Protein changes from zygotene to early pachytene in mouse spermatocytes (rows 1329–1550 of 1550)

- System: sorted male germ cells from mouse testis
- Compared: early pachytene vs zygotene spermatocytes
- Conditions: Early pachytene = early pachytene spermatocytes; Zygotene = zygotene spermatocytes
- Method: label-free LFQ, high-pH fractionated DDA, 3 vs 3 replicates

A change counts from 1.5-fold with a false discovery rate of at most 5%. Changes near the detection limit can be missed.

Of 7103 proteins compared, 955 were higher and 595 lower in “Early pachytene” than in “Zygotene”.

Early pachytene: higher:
gene	protein id	description	factor
Zpbp	Q62522	Zona pellucida-binding protein 1	1.7-fold
Prkcd	P28867	Protein kinase C delta type	1.7-fold
Leng1	Q9DB98	Leukocyte receptor cluster member 1 homolog	1.7-fold
Fbn1	Q61554	Fibrillin-1	1.7-fold
Mtco1	P00397	Cytochrome c oxidase subunit 1	1.7-fold
Pygl	Q9ET01	Glycogen phosphorylase, liver form	1.7-fold
Nucb2	P81117	Nucleobindin-2	1.7-fold
Yeats4	Q9CR11	YEATS domain-containing protein 4	1.7-fold
Znf653	Q6YND2	Zinc finger protein 653	1.7-fold
Sestd1	Q80UK0	SEC14 domain and spectrin repeat-containing protein 1	1.7-fold
Snapc1	Q8K0S9	snRNA-activating protein complex subunit 1	1.7-fold
Alg10b	Q3UGP8	Dol-P-Glc:Glc(2)Man(9)GlcNAc(2)-PP-Dol alpha-1,2-glucosyltransferase	1.6-fold
Srrm2	Q8BTI8	Serine/arginine repetitive matrix protein 2	1.6-fold
Uhrf1	Q8VDF2	E3 ubiquitin-protein ligase UHRF1	1.6-fold
Hacd3	Q8K2C9	Very-long-chain (3R)-3-hydroxyacyl-CoA dehydratase 3	1.6-fold
Arhgap33	Q80YF9	Rho GTPase-activating protein 33	1.6-fold
Ube2r2	Q6ZWZ2	Ubiquitin-conjugating enzyme E2 R2	1.6-fold
Tmem186	Q9CR76	Transmembrane protein 186	1.6-fold
Cnot8	Q9D8X5	CCR4-NOT transcription complex subunit 8	1.6-fold
Cntln	A2AM05	Centlein	1.6-fold
Micu2	Q8CD10	Calcium uptake protein 2, mitochondrial	1.6-fold
Btbd18	A0A0A6YY25	BTB/POZ domain-containing protein 18	1.6-fold
Gtf2a1	Q99PM3	Transcription initiation factor IIA subunit 1	1.6-fold
Gtf3c1	Q8K284	General transcription factor 3C polypeptide 1	1.6-fold
Fam234a	Q8C0Z1	Protein FAM234A	1.6-fold
Larp7	Q05CL8	La-related protein 7	1.6-fold
Ranbp9	P69566	Ran-binding protein 9	1.6-fold
Rab2a	P53994	Ras-related protein Rab-2A	1.6-fold
Xlr3a	Q60595	X-linked lymphocyte-regulated protein 3A	1.6-fold
Tmed2	Q9R0Q3	Transmembrane emp24 domain-containing protein 2	1.6-fold
Sfn	O70456	14-3-3 protein sigma	1.6-fold
Amfr	Q9R049	E3 ubiquitin-protein ligase AMFR	1.6-fold
Ccar2	Q8VDP4	Cell cycle and apoptosis regulator protein 2	1.6-fold
Gpc2	Q8BKV1	Glypican-2	1.6-fold
Chordc1	Q9D1P4	Cysteine and histidine-rich domain-containing protein 1	1.6-fold
Cfap300	Q8CC70	Cilia- and flagella-associated protein 300	1.6-fold
Taf1c	Q6PDZ2	TATA box-binding protein-associated factor RNA polymerase I subunit C	1.6-fold
Ndufa9	Q9DC69	NADH dehydrogenase [ubiquinone] 1 alpha subcomplex subunit 9, mitochondrial	1.6-fold
Col2a1	P28481	Collagen alpha-1(II) chain	1.6-fold
Cdc20	Q9JJ66	Cell division cycle protein 20 homolog	1.6-fold
Dock7	Q8R1A4	Dedicator of cytokinesis protein 7	1.6-fold
Ndufa12	Q7TMF3	NADH dehydrogenase [ubiquinone] 1 alpha subcomplex subunit 12	1.6-fold
Dmrt1	Q9QZ59	Doublesex- and mab-3-related transcription factor 1	1.6-fold
Nme7	Q9QXL8	Nucleoside diphosphate kinase homolog 7	1.6-fold
Selenbp1/Selenbp2	P17563	Methanethiol oxidase	1.6-fold
Usp2	O88623	Ubiquitin carboxyl-terminal hydrolase 2	1.6-fold
Rac2	Q05144	Ras-related C3 botulinum toxin substrate 2	1.6-fold
Slc2a3	P32037	Solute carrier family 2, facilitated glucose transporter member 3	1.6-fold
Ano10	Q8BH79	Anoctamin-10	1.6-fold
Lactb	Q9EP89	Serine beta-lactamase-like protein LACTB, mitochondrial	1.6-fold
Ciao2a	Q9DCL2	Cytosolic iron-sulfur assembly component 2A	1.6-fold
Zdhhc20	Q5Y5T1	Palmitoyltransferase ZDHHC20	1.6-fold
Actr5	Q80US4	Actin-related protein 5	1.6-fold
Kiaa2013	Q91X21	Uncharacterized protein KIAA2013	1.6-fold
Nudt18	Q3U2V3	8-oxo-dGDP phosphatase NUDT18	1.6-fold
Ppm1b	P36993	Protein phosphatase 1B	1.6-fold
Rab11b	P46638	Ras-related protein Rab-11B	1.6-fold
Dpm1	O70152	Dolichol-phosphate mannosyltransferase subunit 1	1.6-fold
Dynlrb2	Q9DAJ5	Dynein light chain roadblock-type 2	1.6-fold
L2hgdh	Q91YP0	L-2-hydroxyglutarate dehydrogenase, mitochondrial	1.6-fold
Ptdss2	Q9Z1X2	Phosphatidylserine synthase 2	1.6-fold
Naa40	Q8VE10	N-alpha-acetyltransferase 40	1.6-fold
Ndufb5	Q9CQH3	NADH dehydrogenase [ubiquinone] 1 beta subcomplex subunit 5, mitochondrial	1.6-fold
Reep4	Q8K072	Receptor expression-enhancing protein 4	1.6-fold
Pogz	Q8BZH4	Pogo transposable element with ZNF domain	1.6-fold
Naa25	Q8BWZ3	N-alpha-acetyltransferase 25, NatB auxiliary subunit	1.6-fold
P4ha1	Q60715	Prolyl 4-hydroxylase subunit alpha-1	1.6-fold
Snx19	Q6P4T1	Sorting nexin-19	1.6-fold
Kyat1	Q8BTY1	Kynurenine--oxoglutarate transaminase 1	1.6-fold
Supt6h	Q62383	Transcription elongation factor SPT6	1.6-fold
Maip1	Q8BHE8	m-AAA protease-interacting protein 1, mitochondrial	1.6-fold
Pex11b	Q9Z210	Peroxisomal membrane protein 11B	1.6-fold
Kct2	Q8K201	Keratinocyte-associated transmembrane protein 2	1.6-fold
Stmn1	P54227	Stathmin	1.6-fold
Ppp1r11	Q8K1L5	E3 ubiquitin-protein ligase PPP1R11	1.6-fold
Alg8	Q6P8H8	Dolichyl pyrophosphate Glc1Man9GlcNAc2 alpha-1,3-glucosyltransferase	1.6-fold
Pttg1	Q9CQJ7	Securin	1.6-fold
Ranbp17	Q99NF8	Ran-binding protein 17	1.6-fold
Tango6	Q8C3S2	Transport and Golgi organization protein 6 homolog	1.6-fold
Nt5dc3	Q3UHB1	5'-nucleotidase domain-containing protein 3	1.6-fold
Acyp1	P56376	Acylphosphatase-1	1.6-fold
Usp42	B2RQC2	Ubiquitin carboxyl-terminal hydrolase 42	1.6-fold
Tmem258	P61166	Dolichyl-diphosphooligosaccharide--protein glycosyltransferase subunit TMEM258	1.6-fold
Senp2	Q91ZX6	Sentrin-specific protease 2	1.6-fold
Smpd1	Q04519	Sphingomyelin phosphodiesterase	1.6-fold
Espl1	P60330	Separin	1.6-fold
Sav1	Q8VEB2	Protein salvador homolog 1	1.6-fold
Dlgap5	Q8K4R9	Disks large-associated protein 5	1.6-fold
Tdrd3	Q91W18	Tudor domain-containing protein 3	1.6-fold
Mrpl10	Q3TBW2	Large ribosomal subunit protein uL10m	1.6-fold
Brd8	Q8R3B7	Bromodomain-containing protein 8	1.6-fold
Cabs1	Q8C633	Calcium-binding and spermatid-specific protein 1	1.6-fold
Vasp	P70460	Vasodilator-stimulated phosphoprotein	1.6-fold
Sfrp1	Q8C4U3	Secreted frizzled-related protein 1	1.6-fold
Ecd	Q9CS74	Protein ecdysoneless homolog	1.6-fold
Nlrp12	E9Q5R7	NACHT, LRR and PYD domains-containing protein 12	1.6-fold
Ccp110	Q7TSH4	Centriolar coiled-coil protein of 110 kDa	1.6-fold
Cdca8	Q8BHX3	Borealin	1.6-fold
Hsp90aa1	P07901	Heat shock protein HSP 90-alpha	1.6-fold
Ppp1r10	Q80W00	Serine/threonine-protein phosphatase 1 regulatory subunit 10	1.6-fold
Ift46	Q9DB07	Intraflagellar transport protein 46 homolog	1.6-fold
Sirt2	Q8VDQ8	NAD-dependent protein deacetylase sirtuin-2	1.6-fold
Hspa9	P38647	Stress-70 protein, mitochondrial	1.6-fold
Gemin6	Q9CX53	Gem-associated protein 6	1.6-fold
Ndufaf6	A2AIL4	NADH dehydrogenase (ubiquinone) complex I, assembly factor 6	1.6-fold
Dnajb4	Q9D832	DnaJ homolog subfamily B member 4	1.6-fold
Gtf3c5	Q8R2T8	General transcription factor 3C polypeptide 5	1.6-fold
Macroh2a1	Q9QZQ8	Core histone macro-H2A.1	1.6-fold
Espn	Q9ET47	Espin	1.6-fold
Sugt1	Q9CX34	Protein SGT1 homolog	1.6-fold
Bbs2	Q9CWF6	BBSome complex member BBS2	1.6-fold
Bcap29	Q61334	B-cell receptor-associated protein 29	1.6-fold
Ift20	Q61025	Intraflagellar transport protein 20 homolog	1.6-fold
Ssna1	Q9JJ94	Microtubule nucleation factor SSNA1	1.6-fold
Mnat1	P51949	CDK-activating kinase assembly factor MAT1	1.6-fold
Xpot	Q9CRT8	Exportin-T	1.6-fold
Znf346	Q9R0B7	Zinc finger protein 346	1.6-fold
Sesn3	Q9CYP7	Sestrin-3	1.6-fold
Tex19.2	Q9D5S1	Testis-expressed protein 19.2	1.6-fold
Derl1	Q99J56	Derlin-1	1.6-fold
Cdk13	Q69ZA1	Cyclin-dependent kinase 13	1.6-fold
Tyw1	Q8BJM7	S-adenosyl-L-methionine-dependent tRNA 4-demethylwyosine synthase TYW1	1.6-fold
Hax1	O35387	HCLS1-associated protein X-1	1.6-fold
Sycp1	Q62209	Synaptonemal complex protein 1	1.6-fold
Bad	Q61337	Bcl2-associated agonist of cell death	1.6-fold
Rif1	Q6PR54	Telomere-associated protein RIF1	1.6-fold
Pbrm1	Q8BSQ9	Protein polybromo-1	1.5-fold
Rbl1	Q64701	Retinoblastoma-like protein 1	1.5-fold
Larp1	Q6ZQ58	La-related protein 1	1.5-fold
Scaf1	Q5U4C3	Splicing factor, arginine/serine-rich 19	1.5-fold
Ncoa5	Q91W39	Nuclear receptor coactivator 5	1.5-fold
Lrrc23	O35125	Leucine-rich repeat-containing protein 23	1.5-fold
Clpx	Q9JHS4	ATP-dependent clpX-like chaperone, mitochondrial	1.5-fold
Ogfod3	Q9D136	2-oxoglutarate and iron-dependent oxygenase domain-containing protein 3	1.5-fold
Adnp	Q9Z103	Activity-dependent neuroprotector homeobox protein	1.5-fold
Trdmt1	O55055	tRNA (cytosine(38)-C(5))-methyltransferase	1.5-fold
Dnajc12	Q9R022	DnaJ homolog subfamily C member 12	1.5-fold
Fbxo15	Q9QZN0	F-box only protein 15	1.5-fold
Txndc12	Q9CQU0	Thioredoxin domain-containing protein 12	1.5-fold
Ern1	Q9EQY0	Serine/threonine-protein kinase/endoribonuclease IRE1	1.5-fold
Rpap3	Q9D706	RNA polymerase II-associated protein 3	1.5-fold
Zmym2	Q9CU65	Zinc finger MYM-type protein 2	1.5-fold
Cox7a2	P48771	Cytochrome c oxidase subunit 7A2, mitochondrial	1.5-fold
Mtif2	Q91YJ5	Translation initiation factor IF-2, mitochondrial	1.5-fold
Ubr5	Q80TP3	E3 ubiquitin-protein ligase UBR5	1.5-fold
Nfu1	Q9QZ23	NFU1 iron-sulfur cluster scaffold homolog, mitochondrial	1.5-fold
Lrch3	Q8BVU0	DISP complex protein LRCH3	1.5-fold
Dmac1	Q9CQ00	Distal membrane-arm assembly complex protein 1	1.5-fold
Cep97	Q9CZ62	Centrosomal protein of 97 kDa	1.5-fold
Pmpcb	Q9CXT8	Mitochondrial-processing peptidase subunit beta	1.5-fold
Ep400	Q8CHI8	E1A-binding protein p400	1.5-fold
Asz1	Q8VD46	Ankyrin repeat, SAM and basic leucine zipper domain-containing protein 1	1.5-fold
Dda1	Q9D9Z5	DET1- and DDB1-associated protein 1	1.5-fold
Adissp	Q9D1K7	Adipose-secreted signaling protein	1.5-fold
Cenpo	Q8K015	Centromere protein O	1.5-fold
Ube2m	P61082	NEDD8-conjugating enzyme Ubc12	1.5-fold
Oxct2a/Oxct2b	Q9JJN4	Succinyl-CoA:3-ketoacid coenzyme A transferase 2A, mitochondrial	1.5-fold
Wdr41	Q3UDP0	WD repeat-containing protein 41	1.5-fold
Tmem131	O70472	Transmembrane protein 131	1.5-fold
Ep300	B2RWS6	Histone acetyltransferase p300	1.5-fold
Lancl2	Q9JJK2	LanC-like protein 2	1.5-fold
Pdhx	Q8BKZ9	Pyruvate dehydrogenase protein X component, mitochondrial	1.5-fold
Mettl15	Q9DCL4	12S rRNA N(4)-cytidine methyltransferase METTL15	1.5-fold
Tnrc6c	Q3UHC0	Trinucleotide repeat-containing gene 6C protein	1.5-fold
Stambp	Q9CQ26	STAM-binding protein	1.5-fold
Prr11	Q8BHE0	Proline-rich protein 11	1.5-fold
Bnip1	Q6QD59	Vesicle transport protein SEC20	1.5-fold
Mars2	Q499X9	Methionine--tRNA ligase, mitochondrial	1.5-fold
Rbm5	Q91YE7	RNA-binding protein 5	1.5-fold
Kansl3	A2RSY1	KAT8 regulatory NSL complex subunit 3	1.5-fold
Taf1a	P97357	TATA box-binding protein-associated factor RNA polymerase I subunit A	1.5-fold
Larp4	Q8BWW4	La-related protein 4	1.5-fold
Q9CQ90	Q9CQ90	Uncharacterized protein C9orf85 homolog	1.5-fold
Dnajb6	O54946	DnaJ homolog subfamily B member 6	1.5-fold
Ndufb11	O09111	NADH dehydrogenase [ubiquinone] 1 beta subcomplex subunit 11, mitochondrial	1.5-fold
Polr2g	P62488	DNA-directed RNA polymerase II subunit RPB7	1.5-fold
Akirin2	B1AXD8	Akirin-2	1.5-fold
Pcm1	Q9R0L6	Pericentriolar material 1 protein	1.5-fold
Ndufaf7	Q9CWG8	Protein arginine methyltransferase NDUFAF7, mitochondrial	1.5-fold
Rbm3	O89086	RNA-binding protein 3	1.5-fold
Lama2	Q60675	Laminin subunit alpha-2	1.5-fold
Ndufv3	Q8BK30	NADH dehydrogenase [ubiquinone] flavoprotein 3, mitochondrial	1.5-fold
Man2a2	Q8BRK9	Alpha-mannosidase 2x	1.5-fold
Agap3	Q8VHH5	Arf-GAP with GTPase, ANK repeat and PH domain-containing protein 3	1.5-fold
Meioc	A2AG06	Meiosis-specific coiled-coil domain-containing protein MEIOC	1.5-fold
Ubxn6	Q99PL6	UBX domain-containing protein 6	1.5-fold
Col4a2	P08122	Collagen alpha-2(IV) chain	1.5-fold
D1Pas1	P16381	Putative ATP-dependent RNA helicase Pl10	1.5-fold
Ccpg1	Q640L3	Cell cycle progression protein 1	1.5-fold
Xpnpep3	B7ZMP1	Xaa-Pro aminopeptidase 3	1.5-fold
Zc3h4	Q6ZPZ3	Zinc finger CCCH domain-containing protein 4	1.5-fold
Incenp	Q9WU62	Inner centromere protein	1.5-fold
Tmem30a	Q8VEK0	Cell cycle control protein 50A	1.5-fold
Ndufb1	P0DN34	NADH dehydrogenase [ubiquinone] 1 beta subcomplex subunit 1	1.5-fold
Eml2	Q7TNG5	Echinoderm microtubule-associated protein-like 2	1.5-fold
Rfxap	Q8VCG9	Regulatory factor X-associated protein	1.5-fold
Rnps1	Q99M28	RNA-binding protein with serine-rich domain 1	1.5-fold
Mtg1	Q8R2R6	Mitochondrial ribosome-associated GTPase 1	1.5-fold
Trim27	Q62158	Zinc finger protein RFP	1.5-fold
Skp2	Q9Z0Z3	S-phase kinase-associated protein 2	1.5-fold
Lyrm4	Q8K215	LYR motif-containing protein 4	1.5-fold
Marf1	Q8BJ34	Meiosis regulator and mRNA stability factor 1	1.5-fold
Trpc4ap	Q9JLV2	Short transient receptor potential channel 4-associated protein	1.5-fold
Arnt	P53762	Aryl hydrocarbon receptor nuclear translocator	1.5-fold
Auh	Q9JLZ3	Methylglutaconyl-CoA hydratase, mitochondrial	1.5-fold
Plekhf2	Q91WB4	Pleckstrin homology domain-containing family F member 2	1.5-fold
Itm2b	O89051	Integral membrane protein 2B	1.5-fold
Map7	O88735	Ensconsin	1.5-fold
Bag5	Q8CI32	BAG family molecular chaperone regulator 5	1.5-fold
Mmtag2	Q99LX5	Multiple myeloma tumor-associated protein 2 homolog	1.5-fold
Tbc1d15	Q9CXF4	TBC1 domain family member 15	1.5-fold
Rsrc1	Q9DBU6	Serine/Arginine-related protein 53	1.5-fold
Snrpg	P62309	Small nuclear ribonucleoprotein G	1.5-fold
Pak4	Q8BTW9	Serine/threonine-protein kinase PAK 4	1.5-fold
Exd2	Q8VEG4	Exonuclease 3'-5' domain-containing protein 2	1.5-fold
Wdr26	Q8C6G8	WD repeat-containing protein 26	1.5-fold
Anxa4	P97429	Annexin A4	1.5-fold
Znf746	Q3U133	Zinc finger protein 746	1.5-fold
Ociad1	Q9CRD0	OCIA domain-containing protein 1	1.5-fold
Lypd4	Q8BVP6	Ly6/PLAUR domain-containing protein 4	1.5-fold
Dcp1b	Q3U564	mRNA-decapping enzyme 1B	1.5-fold
Plgrkt	Q9D3P8	Plasminogen receptor (KT)	1.5-fold